## PAPSS1 – 3'-phosphoadenosine 5'-phosphosulfate synthase 1 in Equus caballus [A0A9L0S9I2]

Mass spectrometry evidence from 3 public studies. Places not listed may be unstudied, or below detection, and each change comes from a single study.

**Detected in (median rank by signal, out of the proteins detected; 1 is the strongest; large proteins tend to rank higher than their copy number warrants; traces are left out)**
  articular cartilage; rank 520 of 3000 (1 study)
  myofibroblasts; rank 620 of 3200 (1 study)
  deep digital flexor tendon; rank 2300 of 3900 (1 study)
  superficial digital flexor tendon; rank 2600 of 4600 (1 study)
  common digital extensor tendon; rank 2400 of 3800 (1 study)